## Glutathione peroxidase 1 (GPX1), Oryctolagus cuniculus [P11909]

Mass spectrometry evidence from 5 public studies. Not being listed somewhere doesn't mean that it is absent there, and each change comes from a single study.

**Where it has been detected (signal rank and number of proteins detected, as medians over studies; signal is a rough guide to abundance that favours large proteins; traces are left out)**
liver [rank 71 of 800 (3 studies, 63 to 480)]
heart left ventricle [rank 660 of 4300 (1 study)]
liver (Oryctolagus cuniculus with Rabbit haemorrhagic disease virus) [rank 480 of 1200 (1 study)]
adipose-derived mesenchymal stem cells [rank 810 of 1800 (1 study)]